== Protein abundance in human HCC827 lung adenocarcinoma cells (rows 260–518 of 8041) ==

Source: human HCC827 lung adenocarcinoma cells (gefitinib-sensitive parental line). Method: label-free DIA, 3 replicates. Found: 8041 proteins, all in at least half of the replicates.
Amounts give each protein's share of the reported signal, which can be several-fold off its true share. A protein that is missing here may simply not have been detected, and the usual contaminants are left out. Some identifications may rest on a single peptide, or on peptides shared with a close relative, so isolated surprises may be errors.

  SHMT2: 0.06%
  PTGES3: 0.06%
  XRCC5: 0.06%
  RPL5: 0.06%
  GART: 0.06%
  GANAB: 0.06%
  NOP2: 0.06%
  RPL36: 0.059%
  FERMT2: 0.059%
  PDP1: 0.059%
  PSPH: 0.059%
  ZBTB10: 0.059%
  H2AZ1/H2AZ2: 0.059%
  PRKCSH: 0.059%
  PPIB: 0.058%
  PHB1: 0.058%
  DDX39B: 0.058%
  RPS13: 0.058%
  MYO6: 0.057%
  LRPPRC: 0.057%
  MSN: 0.057%
  VPS33A: 0.056%
  HMOX2: 0.056%
  FH: 0.056%
  RABL6: 0.056%
  DYNC1I2: 0.056%
  PCNA: 0.056%
  SNX5: 0.055%
  UBA1: 0.055%
  RPS9: 0.055%
  RPS19: 0.055%
  UEVLD: 0.055%
  CDC42BPB: 0.054%
  MACROD1: 0.054%
  STOM: 0.054%
  ST13: 0.054%
  RPL38: 0.054%
  SLC25A3: 0.054%
  TMSB4X: 0.054%
  RPS21: 0.054%
  RAB14: 0.054%
  SRSF3: 0.054%
  NCKIPSD: 0.053%
  CKB: 0.053%
  CLTC: 0.053%
  IFT56: 0.053%
  ECHDC1: 0.053%
  DROSHA: 0.053%
  HARS1: 0.053%
  RPL15: 0.053%
  COPB2: 0.053%
  MMUT: 0.053%
  YBX1: 0.053%
  DSG2: 0.052%
  CAP1: 0.052%
  HPRT1: 0.052%
  GHDC: 0.052%
  RPS20: 0.052%
  MCMBP: 0.052%
  EIF2B5: 0.052%
  PGM1: 0.052%
  INF2: 0.052%
  CCT7: 0.052%
  MRPL15: 0.052%
  RECQL: 0.052%
  GPT2: 0.052%
  PARP1: 0.051%
  NUP133: 0.051%
  NAP1L4: 0.051%
  GTPBP3: 0.051%
  PAICS: 0.051%
  AHNAK2: 0.051%
  GNS: 0.051%
  FKBP1A: 0.05%
  PLGRKT: 0.05%
  CD9: 0.05%
  DDX5: 0.05%
  SRPK1: 0.05%
  RPS10: 0.05%
  RPS25: 0.05%
  COMT: 0.049%
  SRC: 0.049%
  RPN1: 0.049%
  RPL3: 0.049%
  SLC38A1: 0.049%
  MCTS1: 0.049%
  PYGL: 0.049%
  CD47: 0.049%
  PLEC: 0.049%
  DDX21: 0.049%
  TPM4: 0.049%
  DHX30: 0.049%
  NLN: 0.049%
  MCM3: 0.048%
  CCT8: 0.048%
  LANCL2: 0.048%
  RPL23: 0.048%
  GTF2I: 0.048%
  GOLGB1: 0.048%
  FIBP: 0.048%
  SNRPD2: 0.047%
  HNRNPF: 0.047%
  NOA1: 0.047%
  HMGA1: 0.047%
  HSPA1A/HSPA1B: 0.047%
  IMPDH2: 0.047%
  RUVBL1: 0.047%
  VPS50: 0.047%
  ARHGDIA: 0.047%
  RPL18A: 0.047%
  RPS27: 0.047%
  RPL31: 0.047%
  RPL10: 0.047%
  FKBP4: 0.046%
  CAPRIN1: 0.046%
  TCP1: 0.046%
  FUS: 0.046%
  RAB7A: 0.046%
  CUTA: 0.046%
  MDP1: 0.046%
  NHLRC2: 0.046%
  MYLK: 0.046%
  MICAL2: 0.045%
  RBMX: 0.045%
  CAVIN2: 0.045%
  WARS1: 0.045%
  DCPS: 0.045%
  RPS24: 0.045%
  DDX3X: 0.045%
  KTI12: 0.045%
  NDUFA13: 0.045%
  CBX3: 0.045%
  RALGAPB: 0.044%
  NUP62: 0.044%
  EZR: 0.044%
  PSMA7: 0.044%
  TCF20: 0.044%
  NELFB: 0.044%
  DNAJC7: 0.044%
  EEF1D: 0.044%
  HSPA6: 0.044%
  EIF3A: 0.044%
  CC2D1A: 0.044%
  NOP56: 0.044%
  DHX32: 0.044%
  RPL27A: 0.044%
  SLC27A2: 0.044%
  SKP1: 0.044%
  TPD52: 0.044%
  HADH: 0.044%
  PA2G4: 0.044%
  SSB: 0.044%
  BASP1: 0.043%
  GLE1: 0.043%
  PI4K2A: 0.043%
  HNRNPL: 0.043%
  SMCHD1: 0.043%
  ALDH1B1: 0.043%
  NUP214: 0.043%
  UBE4A: 0.043%
  CPSF7: 0.043%
  PYGB: 0.043%
  SEC24C: 0.043%
  ATIC: 0.043%
  ADAM10: 0.043%
  ASPH: 0.042%
  YWHAB: 0.042%
  LCN2: 0.042%
  LRRFIP2: 0.042%
  DBI: 0.042%
  ROCK2: 0.042%
  PPP6R3: 0.042%
  ABCD3: 0.042%
  CUL3: 0.042%
  AHNAK: 0.042%
  PRPS2: 0.042%
  CHP1: 0.042%
  CDCP1: 0.042%
  RARS1: 0.042%
  ILF2: 0.041%
  SUPT5H: 0.041%
  GBF1: 0.041%
  NAA25: 0.041%
  DDX10: 0.041%
  MYBBP1A: 0.041%
  NDUFB11: 0.041%
  FBL: 0.041%
  NOMO1: 0.041%
  PRPS1: 0.04%
  SGTA: 0.04%
  ARF5: 0.04%
  MRPS26: 0.04%
  UBE2N: 0.04%
  PKP4: 0.04%
  ECPAS: 0.04%
  EMG1: 0.04%
  RPL8: 0.04%
  RPS26: 0.04%
  ATL3: 0.04%
  PSMA5: 0.04%
  ETHE1: 0.04%
  TOP2A: 0.04%
  SF3B2: 0.04%
  RAC2: 0.04%
  YWHAG: 0.04%
  PABPC1: 0.04%
  PPP4R3A: 0.039%
  PDLIM1: 0.039%
  KIF2C: 0.039%
  SMARCAD1: 0.039%
  CCT5: 0.039%
  BAZ2A: 0.039%
  DNAJC13: 0.039%
  DDB2: 0.039%
  RABEPK: 0.039%
  USP48: 0.039%
  HNRNPR: 0.039%
  STXBP1: 0.039%
  SFN: 0.039%
  TXNRD1: 0.039%
  SNU13: 0.039%
  CTTN: 0.039%
  PDXDC1: 0.039%
  HSPH1: 0.039%
  ASCC3: 0.039%
  MGST1: 0.039%
  THNSL1: 0.038%
  ARAP1: 0.038%
  RAB10: 0.038%
  PARK7: 0.038%
  COPS8: 0.038%
  SRRM1: 0.038%
  PPA1: 0.038%
  ANXA7: 0.038%
  IQGAP3: 0.038%
  B2M: 0.038%
  AURKA: 0.038%
  PSMD2: 0.038%
  MARCKS: 0.038%
  RPL19: 0.038%
  RPL13A: 0.037%
  HMGB3: 0.037%
  CHCHD2: 0.037%
  RAD50: 0.037%
  GTF3C1: 0.037%
  CEP250: 0.037%
  H2AC21: 0.037%
  PLPP2: 0.037%
  DLAT: 0.037%
  TP53: 0.037%
  SH2D4A: 0.037%
  TPT1: 0.037%
  G3BP1: 0.037%
  HEXB: 0.037%
  PTMA: 0.036%
  PKN2: 0.036%
  PHB2: 0.036%
  MRTFB: 0.036%
  CYRIB: 0.036%